# Retinol-binding protein 4 (RBP4) in Sus scrofa

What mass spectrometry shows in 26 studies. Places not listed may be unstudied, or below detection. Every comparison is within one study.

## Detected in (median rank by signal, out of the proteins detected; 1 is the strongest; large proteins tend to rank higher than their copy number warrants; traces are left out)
* blood plasma [rank 72 of 1000 (1 study)]
* cerebrospinal fluid [rank 88 of 740 (1 study)]
* blood serum [rank 83 of 320 (1 study)]
* adenohypophysis [rank 370 of 2600 (1 study)]
* liver [rank 520 of 3700 (2 studies, 400 to 640)]
* endometrium [rank 720 of 5100 (1 study)]
* stomach pylorus [rank 580 of 3000 (1 study)]
* lung [rank 880 of 6100 (1 study)]
* breast [rank 540 of 2200 (1 study)]
* skeletal muscle [rank 750 of 3000 (1 study)]
* pituitary gland [rank 1100 of 6400 (1 study)]
* right atrium [rank 1200 of 5200 (1 study)]
* liver [rank 680 of 1500 (1 study)]
* proximal colon [rank 1100 of 3500 (1 study)]
* artery [rank 870 of 2100 (1 study)]
* lung [rank 1300 of 4600 (1 study)]
* heart left ventricle [rank 1400 of 3500 (1 study)]
* right ventricle [rank 1700 of 5000 (1 study)]
* kidney [rank 1400 of 3300 (1 study)]
* fermented sausage (Sus scrofa with Lactococcus lactis) [rank 1000 of 1900 (1 study)]
* left ventricle [rank 1700 of 5000 (1 study)]
* left atrium [rank 2000 of 5200 (1 study)]
* lung upper lobe [rank 1900 of 2900 (1 study)]
* pancreas [rank 2900 of 6500 (2 studies, 2100 to 3600)]
* lung lower lobe [rank 2100 of 3200 (1 study)]
* longissimus dorsi muscle [rank 2700 of 5100 (1 study)]

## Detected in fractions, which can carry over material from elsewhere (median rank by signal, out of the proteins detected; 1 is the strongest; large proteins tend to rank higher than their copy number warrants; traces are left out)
* blood serum, depleted of abundant proteins [rank 67 of 390 (1 study)]
* blood plasma, depleted of abundant proteins [rank 140 of 1100 (1 study)]
* seminal plasma, extracellular vesicles [rank 240 of 1200 (1 study)]
* liver, microsomes [rank 350 of 1600 (1 study)]

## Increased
* born to hyperglycemic mothers vs born to normoglycemic mothers — liver of 3-day-old wild-type piglets — 1.7× (n=9)

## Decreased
* GHR knockout vs wild type — adenohypophysis of 6-month-old pigs — 4× (n=4)
* abdominal sepsis with early APRV vs sham laparotomy — blood plasma of female Yorkshire pigs depleted of abundant proteins, 36 h into the experiment — 2.6× (n=4)

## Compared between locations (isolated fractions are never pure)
* jejunum vs proximal colon — gastrointestinal mucus of adult pig — 1.4× higher (n=3)